== Glycine max LOC100787350 ThiC-associated domain-containing protein [I1N019] ==

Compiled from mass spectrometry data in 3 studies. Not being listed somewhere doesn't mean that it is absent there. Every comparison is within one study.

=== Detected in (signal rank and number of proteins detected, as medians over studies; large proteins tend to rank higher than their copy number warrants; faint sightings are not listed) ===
* leaf: no. 1800 of 4500 (2 studies, 1300 to 2300)
* root: no. 3200 of 5500 (1 study)

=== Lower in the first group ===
* roots including hypocotyl of 4-day-old soybean seedlings, cultivar Enrei | flooding (2 days) vs non-flooded, in wild type | 13x (n=3)
* roots including hypocotyl of 4-day-old soybean seedlings, flooding-tolerant mutant line | flooding (2 days) vs non-flooded, in mutant line | 10x (n=3)